## Enterococcus faecalis Ribosome maturation factor RimP (rimP) [Q835V2]

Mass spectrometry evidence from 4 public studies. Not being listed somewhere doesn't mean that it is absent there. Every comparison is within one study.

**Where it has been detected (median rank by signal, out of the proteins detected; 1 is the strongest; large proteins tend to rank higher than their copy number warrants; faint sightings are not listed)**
• cultured cells — no. 640 of 1700 (2 studies, 620 to 650)
• biofilm (Proteus mirabilis with Enterococcus faecalis) — no. 1800 of 5000 (1 study)

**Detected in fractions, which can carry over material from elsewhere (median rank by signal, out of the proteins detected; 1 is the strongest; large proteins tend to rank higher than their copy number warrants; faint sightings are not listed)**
• cultured cells, soluble fraction — no. 390 of 1500 (1 study)